== Homo sapiens FGG, Fibrinogen gamma chain (entries 1 to 229 of 459) ==

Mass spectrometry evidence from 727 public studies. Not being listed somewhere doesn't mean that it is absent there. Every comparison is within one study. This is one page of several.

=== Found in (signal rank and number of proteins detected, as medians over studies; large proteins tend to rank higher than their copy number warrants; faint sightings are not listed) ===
  pleura | no. 3 of 5500 (1 study)
  thrombus | no. 7 of 1800 (2 studies, 6 to 8)
  occipital artery | no. 13 of 4200 (1 study)
  decidua | no. 9 of 1900 (1 study)
  placental villi (Homo sapiens with Zika virus) | no. 12 of 3200 (1 study)
  placental villi | no. 13 of 3200 (1 study)
  platelets | no. 14 of 3100 (7 studies, 7 to 38)
  ovarian carcinoma | no. 17 of 4400 (1 study)
  blood platelets | no. 14 of 2600 (4 studies, 9 to 1300)
  abdominal aorta | no. 7 of 600 (1 study)
  lymph node perfusate | no. 11 of 1500 (1 study)
  blood plasma (Homo sapiens with Severe acute respiratory syndrome coronavirus 2) | no. 5 of 290 (1 study)
  liver perfusate | no. 4 of 170 (1 study)
  vestibular schwannoma | no. 8 of 530 (1 study)
  femoral artery | no. 21 of 3600 (1 study)
  skeletal muscle interstitial fluid | no. 7 of 380 (1 study)
  bile | no. 18 of 2000 (2 studies, 10 to 26)
  mural thrombus | no. 17 of 1700 (1 study)
  craniopharyngioma | no. 26 of 3600 (1 study)
  jaw bone | no. 6 of 190 (1 study)
  subcutaneous adipose tissue | no. 29 of 3900 (3 studies, 25 to 220)
  sonicate fluid | no. 20 of 1900 (2 studies, 3 to 38)
  medulloblastoma tumor | no. 44 of 8300 (1 study)
  adrenal medulla | no. 24 of 2400 (1 study)
  temporal artery | no. 32 of 4200 (1 study)
  head and neck squamous cell carcinoma tumor | no. 48 of 9200 (1 study)
  aortic valve | no. 32 of 3800 (1 study)
  wound fluid | no. 16 of 750 (1 study)
  blood | no. 18 of 950 (3 studies, 13 to 240)
  articular cartilage | no. 40 of 3800 (2 studies, 36 to 43)
  kidney stone | no. 13 of 400 (1 study)
  synovial membrane | no. 56 of 7000 (1 study)
  blood plasma | no. 12 of 310 (80 studies, middle half 10 to 16)
  gingiva | no. 27 of 1400 (1 study)
  follicular fluid | no. 18 of 590 (2 studies, 14 to 22)
  metastatic pancreatic ductal adenocarcinoma tumor | no. 64 of 7000 (1 study)
  glioblastoma | no. 34 of 2000 (4 studies, 19 to 74)
  skull | no. 52 of 4200 (2 studies, 22 to 82)
  intervertebral disc (Homo sapiens with Mycobacterium tuberculosis) | no. 31 of 1400 (1 study)
  chorionic villi | no. 28 of 1100 (2 studies, 25 to 32)
  exhaled breath condensate | no. 14 of 270 (1 study)
  surgical drain fluid | no. 36 of 1700 (1 study)
  nasal secretions | no. 33 of 1400 (1 study)
  cord blood plasma | no. 11 of 150 (1 study)
  oral squamous cell carcinoma | no. 61 of 4600 (1 study)
  Burkitt lymphoma tumor | no. 63 of 4900 (1 study)
  gingival crevicular fluid (Homo sapiens with microbial community) | no. 45 of 2500 (1 study)
  drain fluid | no. 35 of 1500 (1 study)
  urinary bladder | no. 50 of 3100 (2 studies, 37 to 64)
  pancreatic tumor stroma | no. 40 of 1900 (1 study)
  lung tumor | no. 63 of 4700 (5 studies, 30 to 140)
  pancreatic tumor | no. 47 of 2600 (3 studies, 27 to 52)
  liver spheroids | no. 59 of 3700 (2 studies, 45 to 73)
  cerebral thrombus | no. 23 of 530 (1 study)
  adrenal gland | no. 83 of 6300 (3 studies, 56 to 130)
  thoracic aorta | no. 87 of 6800 (1 study)
  anus | no. 54 of 2600 (1 study)
  kidney perfusate | no. 19 of 310 (1 study)
  carotid atherosclerotic plaque | no. 59 of 3000 (2 studies, 25 to 93)
  liver metastasis | no. 90 of 7000 (1 study)
  visceral adipose tissue | no. 52 of 2300 (3 studies, 50 to 780)
  tumor interstitial fluid | no. 42 of 1400 (2 studies, 36 to 47)
  sural nerve | no. 35 of 920 (1 study)
  breast | no. 56 of 2300 (6 studies, 36 to 69)
  seroma fluid | no. 17 of 210 (1 study)
  peripheral nerve | no. 25 of 450 (1 study)
  medulloblastoma | no. 100 of 7700 (2 studies, 39 to 170)
  synovial fluid | no. 21 of 310 (3 studies, 14 to 21)
  colon mucosa | no. 80 of 3700 (4 studies, 62 to 94)
  white blood cells | no. 60 of 2100 (2 studies, 42 to 78)
  tonsil | no. 82 of 3600 (2 studies, 33 to 130)
  vertebral bone | no. 27 of 360 (1 study)
  ovarian tumor | no. 120 of 7300 (3 studies, 49 to 250)
  exhaled breath condensate (Homo sapiens with Mycobacterium tuberculosis) | no. 23 of 240 (1 study)
  colon submucosa/wall | no. 81 of 3000 (1 study)
  melanoma | no. 120 of 6100 (2 studies, 48 to 180)
  ocular surface | no. 60 of 1600 (1 study)
  pelvis | no. 110 of 5400 (1 study)
  bronchoalveolar lavage fluid (Homo sapiens with Severe acute respiratory syndrome coronavirus 2) | no. 41 of 720 (1 study)
  lymph node | no. 69 of 2000 (1 study)
  pancreatic neuroendocrine neoplasm | no. 130 of 7000 (1 study)
  kidney tubulointerstitium | no. 130 of 6800 (1 study)
  cerebrospinal fluid (Homo sapiens with Streptococcus pneumoniae) | no. 20 of 160 (1 study)
  pancreatic stroma | no. 72 of 2000 (1 study)
  uterine fluid | no. 81 of 2400 (1 study)
  thyroid | no. 73 of 1900 (3 studies, 18 to 230)
  lung | no. 94 of 3100 (11 studies, middle half 36 to 140)
  mature scar | no. 64 of 1400 (1 study)
  peritoneum | no. 31 of 320 (1 study)
  colorectal tumor | no. 110 of 4000 (5 studies, 56 to 230)
  infrarenal aorta | no. 84 of 2300 (1 study)
  carotid artery | no. 62 of 1200 (2 studies, 47 to 76)
  paraganglioma | no. 100 of 3500 (1 study)
  coronary artery | no. 53 of 880 (1 study)
  gingival crevicular fluid | no. 54 of 880 (1 study)
  CD34+ bone marrow cells | no. 120 of 4100 (1 study)
  colon | no. 110 of 3500 (8 studies, middle half 84 to 190)
  bronchoalveolar lavage fluid | no. 80 of 1800 (5 studies, 27 to 420)
  meninges | no. 98 of 2800 (2 studies, 41 to 160)
  lung alveoli | no. 79 of 1700 (1 study)
  skin | no. 84 of 1900 (16 studies, middle half 46 to 120)
  intervertebral disc | no. 54 of 750 (2 studies, 43 to 64)
  fibroblastic foci | no. 88 of 2000 (2 studies, 62 to 110)
  skull bone marrow | no. 130 of 4300 (1 study)
  vertebral bone marrow | no. 55 of 760 (1 study)
  olfactory mucosa | no. 120 of 3300 (1 study)
  mitral valve | no. 86 of 1900 (2 studies, 77 to 96)
  oral squamous cell carcinoma tissue | no. 83 of 1700 (1 study)
  nasal mucosa | no. 100 of 2400 (2 studies, 69 to 130)
  vertebra | no. 160 of 5700 (1 study)
  dermis | no. 88 of 1800 (2 studies, 83 to 94)
  left atrium | no. 150 of 5300 (1 study)
  dermal interstitial fluid | no. 76 of 1300 (1 study)
  glomerulus | no. 86 of 1600 (6 studies, 59 to 180)
  seminal vesicle | no. 92 of 1800 (1 study)
  prostate | no. 110 of 2500 (5 studies, 110 to 2800)
  upper respiratory tract swabs (Homo sapiens with Severe acute respiratory syndrome coronavirus 2) | no. 79 of 1200 (1 study)
  myocardium | no. 120 of 2800 (1 study)
  esophageal epithelium | no. 120 of 2500 (1 study)
  saliva (microbial community with Homo sapiens) | no. 86 of 1200 (2 studies, 70 to 100)
  ileum | no. 150 of 3500 (1 study)
  right atrial appendage | no. 160 of 3900 (1 study)
  appendix | no. 120 of 2000 (1 study)
  glomeruli | no. 73 of 790 (5 studies, 60 to 240)
  breast milk | no. 23 of 78 (1 study)
  epithelium overlying fibroblastic foci | no. 130 of 2500 (1 study)
  left atrial appendage | no. 120 of 2200 (1 study)
  amniotic fluid | no. 110 of 1700 (2 studies)
  pancreatic tumor epithelium | no. 150 of 3200 (1 study)
  lymph | no. 43 of 250 (1 study)
  uterosacral ligament | no. 80 of 870 (1 study)
  glioblastoma tumor | no. 150 of 3100 (1 study)
  peripheral blood mononuclear cells | no. 210 of 5900 (3 studies, 89 to 1300)
  mammary gland | no. 86 of 950 (1 study)
  hepatocyte spheroids | no. 160 of 3200 (3 studies, 54 to 300)
  umbilical artery | no. 63 of 500 (1 study)
  right atrium | no. 210 of 5200 (2 studies, 140 to 270)
  brain | no. 180 of 3800 (5 studies, 120 to 900)
  spleen | no. 170 of 3200 (1 study)
  iris | no. 160 of 2800 (1 study)
  prostate tumor xenograft | no. 120 of 1500 (1 study)
  thyroid gland | no. 190 of 4000 (3 studies, 110 to 430)
  cerebrospinal fluid | no. 80 of 680 (34 studies, middle half 54 to 100)
  kidney tubules | no. 220 of 5000 (1 study)
  breast tumor | no. 170 of 3100 (8 studies, middle half 120 to 250)
  teratoma | no. 190 of 3400 (1 study)
  amnion | no. 150 of 2100 (1 study)
  liver | no. 220 of 4700 (21 studies, middle half 140 to 330)
  outer annulus fibrosus | no. 130 of 1500 (1 study)
  articular cartilage superficial zone | no. 40 of 120 (1 study)
  liver microtissues | no. 130 of 1300 (1 study)
  metastatic tumor | no. 170 of 2100 (1 study)
  pelvis bone marrow | no. 290 of 5500 (1 study)
  red blood cells | no. 87 of 490 (5 studies, 57 to 240)
  high-grade glioma | no. 230 of 3500 (2 studies, 36 to 430)
  kidney | no. 190 of 2300 (8 studies, middle half 120 to 520)
  dental pulp | no. 120 of 870 (1 study)
  tear fluid | no. 180 of 2100 (8 studies, middle half 130 to 240)
  anterior lens capsule | no. 300 of 5500 (1 study)
  muscle-tendon tissue | no. 230 of 3000 (1 study)
  saliva | no. 100 of 540 (15 studies, middle half 90 to 130)
  tumor | no. 350 of 6200 (1 study)
  vertebra bone marrow | no. 330 of 5400 (1 study)
  alveoli | no. 170 of 1400 (1 study)
  kidney cortex | no. 310 of 4600 (2 studies, 260 to 370)
  meningioma | no. 150 of 1100 (3 studies, 28 to 420)
  placenta | no. 210 of 2000 (2 studies, 26 to 390)
  bile duct | no. 250 of 2800 (2 studies, 39 to 460)
  cerebral arteries | no. 100 of 430 (1 study)
  feces | no. 120 of 610 (1 study)
  vitreous humor | no. 120 of 600 (4 studies, 65 to 170)
  arterial media | no. 130 of 670 (1 study)
  trigeminal ganglion | no. 250 of 2300 (1 study)
  intracranial artery | no. 110 of 420 (1 study)
  left ventricle | no. 400 of 5000 (5 studies, 280 to 520)
  platelet-rich fibrin | no. 76 of 180 (1 study)
  blood serum | no. 110 of 400 (14 studies, middle half 74 to 190)
  type 2 skeletal muscle fibers | no. 250 of 1900 (1 study)
  exocrine pancreas parenchyma | no. 290 of 2500 (1 study)
  Huh7 xenograft tumor (Homo sapiens with Mus musculus) | no. 400 of 4400 (1 study)
  melanoma tumor | no. 320 of 2700 (1 study)
  esophagus | no. 320 of 2800 (6 studies, 18 to 600)
  heart | no. 300 of 2400 (6 studies, 89 to 820)
  CD4+CCR6+ T cells | no. 430 of 5000 (1 study)
  sputum | no. 190 of 960 (5 studies, 23 to 390)
  tooth dentine | no. 68 of 120 (1 study)
  heart left ventricle | no. 350 of 3100 (5 studies, 220 to 640)
  breast lobules | no. 190 of 900 (1 study)
  proximal colon | no. 250 of 1600 (1 study)
  lung adenocarcinoma | no. 440 of 4800 (2 studies, 280 to 600)
  tear fluid and conjunctival cells | no. 210 of 1100 (1 study)
  distal colon | no. 250 of 1600 (1 study)
  type 1 skeletal muscle fibers | no. 280 of 1900 (1 study)
  dorsolateral prefrontal cortex | no. 340 of 2800 (1 study)
  skeletal muscle | no. 310 of 2100 (17 studies, middle half 230 to 560)
  right ventricle myocardium | no. 340 of 2600 (1 study)
  premotor cortex | no. 410 of 3700 (1 study)
  aqueous humor | no. 180 of 740 (6 studies, 110 to 270)
  frontal cortex | no. 410 of 3500 (6 studies, 290 to 580)
  cervix | no. 150 of 460 (1 study)
  tubulointerstitium | no. 250 of 1300 (1 study)
  pancreas | no. 440 of 3600 (6 studies, 310 to 3300)
  brain capillary | no. 150 of 390 (1 study)
  ascending colon | no. 370 of 2300 (1 study)
  occipital cortex | no. 490 of 3800 (1 study)
  rectal cancer | no. 500 of 4000 (1 study)
  temporal lobe | no. 490 of 3800 (1 study)
  soleus muscle | no. 550 of 4700 (2 studies, 320 to 770)
  Ewing sarcoma xenograft tumors (Homo sapiens with Mus musculus) | no. 620 of 5600 (1 study)
  motor cortex | no. 460 of 3000 (1 study)
  dental plaque (microbial community with Homo sapiens) | no. 430 of 2500 (1 study)
  parietal cortex | no. 540 of 3700 (1 study)
  vagina (microbial community with Homo sapiens) | no. 210 of 520 (1 study)
  terminal ileum | no. 360 of 1500 (1 study)
  skeletal muscle fibers | no. 440 of 2200 (7 studies, 320 to 870)
  hepatocytes | no. 570 of 3500 (7 studies, 170 to 780)
  primary hepatocytes | no. 670 of 4900 (3 studies, 470 to 1000)
  skin epidermis | no. 150 of 240 (1 study)
  medulla oblongata | no. 550 of 2900 (1 study)
  CA1 region of hippocampus | no. 760 of 5300 (1 study)
  cerebellar cortex | no. 360 of 1100 (2 studies, 330 to 380)
  testis | no. 500 of 2000 (1 study)
  ovary | no. 670 of 3600 (2 studies, 58 to 1300)
  olfactory bulb | no. 620 of 3000 (2 studies, 440 to 810)
  lens | no. 360 of 980 (1 study)
  peripheral blood leukocytes | no. 720 of 4100 (1 study)
  memory T cells | no. 860 of 5500 (1 study)
  colorectal adenoma | no. 840 of 5200 (2 studies)
  interventricular septum | no. 860 of 5400 (1 study)